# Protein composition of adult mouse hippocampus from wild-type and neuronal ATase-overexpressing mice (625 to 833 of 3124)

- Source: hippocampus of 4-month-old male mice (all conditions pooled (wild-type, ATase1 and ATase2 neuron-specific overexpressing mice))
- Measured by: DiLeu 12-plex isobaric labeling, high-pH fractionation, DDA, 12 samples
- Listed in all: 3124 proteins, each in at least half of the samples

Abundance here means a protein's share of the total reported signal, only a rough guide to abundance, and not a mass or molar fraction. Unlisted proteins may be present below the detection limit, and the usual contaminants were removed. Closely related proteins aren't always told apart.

| Symbol | Protein | Share (%) |
| --- | --- | --- |
| Por | NADPH--cytochrome P450 reductase | 0.041 |
| Snx12 | Sorting nexin-12 | 0.041 |
| Gna13 | Guanine nucleotide-binding protein subunit alpha-13 | 0.041 |
| Spart | Spartin | 0.041 |
| Uqcrb | Cytochrome b-c1 complex subunit 7 | 0.041 |
| Cep170b | Centrosomal protein of 170 kDa protein B | 0.041 |
| Pfas | Phosphoribosylformylglycinamidine synthase | 0.041 |
| Cops4 | COP9 signalosome complex subunit 4 | 0.041 |
| Cops5 | COP9 signalosome complex subunit 5 | 0.041 |
| Ndrg2 | Protein NDRG2 | 0.041 |
| Slc44a1 | Choline transporter-like protein 1 | 0.041 |
| Scamp1 | Secretory carrier-associated membrane protein 1 | 0.041 |
| Aldh5a1 | Succinate-semialdehyde dehydrogenase, mitochondrial | 0.041 |
| Rpl15 | Large ribosomal subunit protein eL15 | 0.041 |
| Llgl1 | Lethal(2) giant larvae protein homolog 1 | 0.04 |
| Naxe | NAD(P)H-hydrate epimerase | 0.04 |
| Pals2 | Protein PALS2 | 0.04 |
| Myef2 | Myelin expression factor 2 | 0.04 |
| Pygm | Glycogen phosphorylase, muscle form | 0.04 |
| Nt5dc3 | 5'-nucleotidase domain-containing protein 3 | 0.04 |
| Ogt | UDP-N-acetylglucosamine--peptide N-acetylglucosaminyltransferase 110 kDa subunit | 0.04 |
| Ptprz1 | Receptor-type tyrosine-protein phosphatase zeta | 0.04 |
| Psmb6 | Proteasome subunit beta type-6 | 0.04 |
| Gap43 | Neuromodulin | 0.04 |
| Aco1 | Cytoplasmic aconitate hydratase | 0.04 |
| Psmd4 | 26S proteasome non-ATPase regulatory subunit 4 | 0.04 |
| Lancl2 | LanC-like protein 2 | 0.04 |
| Ndufv1 | NADH dehydrogenase [ubiquinone] flavoprotein 1, mitochondrial | 0.04 |
| Phyhipl | Phytanoyl-CoA hydroxylase-interacting protein-like | 0.04 |
| Rptor | Regulatory-associated protein of mTOR | 0.04 |
| Cyb5b | Cytochrome b5 type B | 0.04 |
| Ahcy | Adenosylhomocysteinase | 0.04 |
| Cspg5 | Chondroitin sulfate proteoglycan 5 | 0.04 |
| H2ac12/H2ac15/Hist1h2af/… | Histone H2A type 1-H | 0.04 |
| Sorbs2 | Sorbin and SH3 domain-containing protein 2 | 0.04 |
| Aars1 | Alanine--tRNA ligase, cytoplasmic | 0.039 |
| Tecr | Very-long-chain enoyl-CoA reductase | 0.039 |
| Ddx6 | Probable ATP-dependent RNA helicase DDX6 | 0.039 |
| Prdx2 | Peroxiredoxin-2 | 0.039 |
| Slc25a11 | Mitochondrial 2-oxoglutarate/malate carrier protein | 0.039 |
| Echs1 | Enoyl-CoA hydratase, mitochondrial | 0.039 |
| Ass1 | Argininosuccinate synthase | 0.039 |
| Aldh1b1 | Aldehyde dehydrogenase X, mitochondrial | 0.039 |
| Ppp2r2a | Serine/threonine-protein phosphatase 2A 55 kDa regulatory subunit B alpha isoform | 0.039 |
| Hagh | Hydroxyacylglutathione hydrolase, mitochondrial | 0.039 |
| Actr1b | Beta-centractin | 0.039 |
| Dbi | Acyl-CoA-binding protein | 0.039 |
| Oat | Ornithine aminotransferase, mitochondrial | 0.039 |
| Fbxo41 | F-box only protein 41 | 0.039 |
| Slc6a1 | Sodium- and chloride-dependent GABA transporter 1 | 0.039 |
| Camk1d | Calcium/calmodulin-dependent protein kinase type 1D | 0.039 |
| Ndufa10 | NADH dehydrogenase [ubiquinone] 1 alpha subcomplex subunit 10, mitochondrial | 0.039 |
| Hyou1 | Hypoxia up-regulated protein 1 | 0.039 |
| Prkca | Protein kinase C alpha type | 0.039 |
| Sec23a | Protein transport protein Sec23A | 0.039 |
| Rab6a | Ras-related protein Rab-6A | 0.039 |
| Rufy3 | Protein RUFY3 | 0.039 |
| Rab5b | Ras-related protein Rab-5B | 0.039 |
| Pgm2l1 | Glucose 1,6-bisphosphate synthase | 0.038 |
| Ppm1e | Protein phosphatase 1E | 0.038 |
| Ppp1cb | Serine/threonine-protein phosphatase PP1-beta catalytic subunit | 0.038 |
| Dlgap2 | Disks large-associated protein 2 | 0.038 |
| Gstm5 | Glutathione S-transferase Mu 5 | 0.038 |
| Kpnb1 | Importin subunit beta-1 | 0.038 |
| Gripap1 | GRIP1-associated protein 1 | 0.038 |
| Cct5 | T-complex protein 1 subunit epsilon | 0.038 |
| Glg1 | Golgi apparatus protein 1 | 0.038 |
| Tanc2 | Protein TANC2 | 0.038 |
| Slc25a4 | ADP/ATP translocase 1 | 0.038 |
| Rps4x | Small ribosomal subunit protein eS4 | 0.038 |
| Enah | Protein enabled homolog | 0.038 |
| Prkar2b | cAMP-dependent protein kinase type II-beta regulatory subunit | 0.038 |
| Cct6a | T-complex protein 1 subunit zeta | 0.038 |
| Rpl3 | Large ribosomal subunit protein uL3 | 0.038 |
| Prep | Prolyl endopeptidase | 0.038 |
| Wdfy3 | WD repeat and FYVE domain-containing protein 3 | 0.038 |
| Etfa | Electron transfer flavoprotein subunit alpha, mitochondrial | 0.038 |
| Eno2 | Gamma-enolase | 0.038 |
| Agrn | Agrin | 0.038 |
| Gdap1l1 | Ganglioside-induced differentiation-associated protein 1-like 1 | 0.038 |
| Nherf1 | Na(+)/H(+) exchange regulatory cofactor NHE-RF1 | 0.038 |
| Syncrip | Heterogeneous nuclear ribonucleoprotein Q | 0.038 |
| Lrpap1 | Alpha-2-macroglobulin receptor-associated protein | 0.038 |
| Chchd3 | MICOS complex subunit Mic19 | 0.038 |
| Npm1 | Nucleophosmin | 0.038 |
| Lrrc47 | Leucine-rich repeat-containing protein 47 | 0.038 |
| Abi2 | Abl interactor 2 | 0.038 |
| Nars1 | Asparagine--tRNA ligase, cytoplasmic | 0.037 |
| Gng12 | Guanine nucleotide-binding protein G(I)/G(S)/G(O) subunit gamma-12 | 0.037 |
| Wasf3 | Actin-binding protein WASF3 | 0.037 |
| Cisd1 | CDGSH iron-sulfur domain-containing protein 1 | 0.037 |
| Gria1 | Glutamate receptor 1 | 0.037 |
| Baiap2 | BAR/IMD domain-containing adapter protein 2 | 0.037 |
| Arfgef3 | Brefeldin A-inhibited guanine nucleotide-exchange protein 3 | 0.037 |
| Epha4 | Ephrin type-A receptor 4 | 0.037 |
| Tecpr1 | Tectonin beta-propeller repeat-containing protein 1 | 0.037 |
| Nceh1 | Neutral cholesterol ester hydrolase 1 | 0.037 |
| Anxa6 | Annexin A6 | 0.037 |
| Prdx5 | Peroxiredoxin-5, mitochondrial | 0.037 |
| Impa1 | Inositol monophosphatase 1 | 0.037 |
| Aldh6a1 | Methylmalonate-semialdehyde/malonate-semialdehyde dehydrogenase [acylating], mitochondrial | 0.037 |
| Ndufv2 | NADH dehydrogenase [ubiquinone] flavoprotein 2, mitochondrial | 0.037 |
| Nwd2 | NACHT and WD repeat domain-containing protein 2 | 0.037 |
| Snrnp200 | U5 small nuclear ribonucleoprotein 200 kDa helicase | 0.037 |
| Pitpnm1 | Membrane-associated phosphatidylinositol transfer protein 1 | 0.037 |
| Ddt | D-dopachrome decarboxylase | 0.037 |
| Tnik | Traf2 and NCK-interacting protein kinase | 0.037 |
| Gnaq | Guanine nucleotide-binding protein G(q) subunit alpha | 0.036 |
| Rab14 | Ras-related protein Rab-14 | 0.036 |
| Cul2 | Cullin-2 | 0.036 |
| Phb2 | Prohibitin-2 | 0.036 |
| Gsk3b | Glycogen synthase kinase-3 beta | 0.036 |
| Psmb1 | Proteasome subunit beta type-1 | 0.036 |
| Specc1 | Cytospin-B | 0.036 |
| Dusp3 | Dual specificity protein phosphatase 3 | 0.036 |
| Gnai2 | Guanine nucleotide-binding protein G(i) subunit alpha-2 | 0.036 |
| Arsb | Arylsulfatase B | 0.036 |
| Plch2 | 1-phosphatidylinositol 4,5-bisphosphate phosphodiesterase eta-2 | 0.036 |
| Strn | Striatin | 0.036 |
| Letm1 | Mitochondrial proton/calcium exchanger protein | 0.036 |
| Bcas1 | Breast carcinoma-amplified sequence 1 homolog | 0.036 |
| Taldo1 | Transaldolase | 0.036 |
| Trim2 | Tripartite motif-containing protein 2 | 0.036 |
| Ildr2 | Immunoglobulin-like domain-containing receptor 2 | 0.036 |
| Fhl1 | Four and a half LIM domains protein 1 | 0.036 |
| C2cd2l | Phospholipid transfer protein C2CD2L | 0.036 |
| Gng2 | Guanine nucleotide-binding protein G(I)/G(S)/G(O) subunit gamma-2 | 0.036 |
| Cdh2 | Cadherin-2 | 0.036 |
| Eif4g1 | Eukaryotic translation initiation factor 4 gamma 1 | 0.036 |
| Ablim1 | Actin-binding LIM protein 1 | 0.036 |
| Rnh1 | Ribonuclease inhibitor | 0.036 |
| Ppid | Peptidyl-prolyl cis-trans isomerase D | 0.036 |
| Hmox2 | Heme oxygenase 2 | 0.036 |
| Olfm1 | Noelin | 0.036 |
| Dnpep | Aspartyl aminopeptidase | 0.035 |
| Dnaja2 | DnaJ homolog subfamily A member 2 | 0.035 |
| Cd200 | OX-2 membrane glycoprotein | 0.035 |
| Inpp4a | Inositol polyphosphate-4-phosphatase type I A | 0.035 |
| Ndufb7 | NADH dehydrogenase [ubiquinone] 1 beta subcomplex subunit 7 | 0.035 |
| Rack1 | Small ribosomal subunit protein RACK1 | 0.035 |
| Pdia4 | Protein disulfide-isomerase A4 | 0.035 |
| Slirp | SRA stem-loop-interacting RNA-binding protein, mitochondrial | 0.035 |
| Ndrg1 | Protein NDRG1 | 0.035 |
| Copg1 | Coatomer subunit gamma-1 | 0.035 |
| Glod4 | Glyoxalase domain-containing protein 4 | 0.035 |
| Prickle2 | Prickle-like protein 2 | 0.035 |
| Atad3a | ATPase family AAA domain-containing protein 3A | 0.035 |
| Shisa6 | Protein shisa-6 | 0.035 |
| Lsamp | Limbic system-associated membrane protein | 0.035 |
| Ddx17 | Probable ATP-dependent RNA helicase DDX17 | 0.035 |
| Cryab | Alpha-crystallin B chain | 0.035 |
| Strn4 | Striatin-4 | 0.035 |
| Rap1a | Ras-related protein Rap-1A | 0.035 |
| Hsd17b4 | Peroxisomal multifunctional enzyme type 2 | 0.034 |
| Csnk2b | Casein kinase II subunit beta | 0.034 |
| Fth1 | Ferritin heavy chain | 0.034 |
| Nos1 | Nitric oxide synthase 1 | 0.034 |
| Mif | Macrophage migration inhibitory factor | 0.034 |
| Prpf19 | Pre-mRNA-processing factor 19 | 0.034 |
| Rimbp2 | RIMS-binding protein 2 | 0.034 |
| Dock3 | Dedicator of cytokinesis protein 3 | 0.034 |
| Arhgap39 | Rho GTPase-activating protein 39 | 0.034 |
| Kgd4 | Alpha-ketoglutarate dehydrogenase component 4 | 0.034 |
| Afg3l2 | Mitochondrial inner membrane m-AAA protease component AFG3L2 | 0.034 |
| Mars1 | Methionine--tRNA ligase, cytoplasmic | 0.034 |
| Tprg1l | Tumor protein p63-regulated gene 1-like protein | 0.034 |
| Hpcal1 | Hippocalcin-like protein 1 | 0.034 |
| Atcay | Caytaxin | 0.034 |
| Pdk2 | [Pyruvate dehydrogenase (acetyl-transferring)] kinase isozyme 2, mitochondrial | 0.034 |
| Hnrnpf | Heterogeneous nuclear ribonucleoprotein F | 0.034 |
| Gas7 | Growth arrest-specific protein 7 | 0.034 |
| Nudt3 | Diphosphoinositol polyphosphate phosphohydrolase 1 | 0.034 |
| Eif3e | Eukaryotic translation initiation factor 3 subunit E | 0.034 |
| Dlg1 | Disks large homolog 1 | 0.034 |
| Atl1 | Atlastin-1 | 0.034 |
| Bdh1 | D-beta-hydroxybutyrate dehydrogenase, mitochondrial | 0.034 |
| Syne1 | Nesprin-1 | 0.034 |
| Lonp1 | Lon protease homolog, mitochondrial | 0.033 |
| Cspg4 | Chondroitin sulfate proteoglycan 4 | 0.033 |
| Acot9/Acot10 | Acyl-coenzyme A thioesterase 9, mitochondrial | 0.033 |
| Ppm1a | Protein phosphatase 1A | 0.033 |
| Nova2 | RNA-binding protein Nova-2 | 0.033 |
| Nmral1 | NmrA-like family domain-containing protein 1 | 0.033 |
| Prepl | Prolyl endopeptidase-like | 0.033 |
| Cenpv | Centromere protein V | 0.033 |
| Fus | RNA-binding protein FUS | 0.033 |
| Ipo5 | Importin-5 | 0.033 |
| Vgf | Neurosecretory protein VGF | 0.033 |
| Cat | Catalase | 0.033 |
| Pdcd6ip | Programmed cell death 6-interacting protein | 0.033 |
| Kif2a | Kinesin-like protein KIF2A | 0.033 |
| Rims1 | Regulating synaptic membrane exocytosis protein 1 | 0.033 |
| Canx | Calnexin | 0.033 |
| Tnks1bp1 | 182 kDa tankyrase-1-binding protein | 0.033 |
| Mccc2 | Methylcrotonoyl-CoA carboxylase beta chain, mitochondrial | 0.033 |
| Ppa2 | Inorganic pyrophosphatase 2, mitochondrial | 0.033 |
| Gpm6b | Neuronal membrane glycoprotein M6-b | 0.033 |
| Cnpy2 | Protein canopy homolog 2 | 0.033 |
| Acot11 | Acyl-coenzyme A thioesterase 11 | 0.033 |
| Pa2g4 | Proliferation-associated protein 2G4 | 0.033 |
| Tpr | Nucleoprotein TPR | 0.033 |
| Mark2 | Serine/threonine-protein kinase MARK2 | 0.033 |
| Ckap5 | Cytoskeleton-associated protein 5 | 0.033 |
| Ermn | Ermin | 0.033 |
| Arhgef7 | Rho guanine nucleotide exchange factor 7 | 0.033 |
| Alg2 | Alpha-1,3/1,6-mannosyltransferase ALG2 | 0.033 |
| Frrs1l | DOMON domain-containing protein FRRS1L | 0.033 |
| Kiaa0513 | Uncharacterized protein KIAA0513 | 0.033 |
| Dbnl | Drebrin-like protein | 0.033 |